## LOC107962236 Glyceraldehyde-3-phosphate dehydrogenase, Gossypium hirsutum

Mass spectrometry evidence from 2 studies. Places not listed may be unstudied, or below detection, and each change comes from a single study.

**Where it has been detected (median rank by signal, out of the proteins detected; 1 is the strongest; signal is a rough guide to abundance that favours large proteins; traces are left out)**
- anther; #150 of 3100 (1 study)
- pollen, tetrad stage; #220 of 4400 (1 study)
- pollen, binucleate microspore stage; #340 of 4500 (1 study)
- pollen, uninucleate microspore stage; #350 of 4400 (1 study)
- mature pollen; #580 of 4400 (1 study)
- leaf; #510 of 3000 (1 study)
- pollen; #370 of 810 (1 study)